## Homo sapiens HEL-S-51, Vitamin D-binding protein [V9HWI6]

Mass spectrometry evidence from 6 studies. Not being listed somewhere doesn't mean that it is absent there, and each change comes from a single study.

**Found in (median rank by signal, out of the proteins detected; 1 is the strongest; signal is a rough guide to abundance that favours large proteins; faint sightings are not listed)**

  kidney perfusate  #8 of 310 (1 study)
  breast milk  #34 of 460 (1 study)
  liver perfusate  #23 of 170 (1 study)
  thrombus  #240 of 2300 (1 study)
  blood platelets  #940 of 4100 (1 study)
  interventricular septum  #3000 of 5400 (1 study)

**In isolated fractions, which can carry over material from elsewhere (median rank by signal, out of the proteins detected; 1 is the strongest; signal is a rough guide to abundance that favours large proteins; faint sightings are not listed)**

  breast milk, milk serum  #28 of 200 (1 study)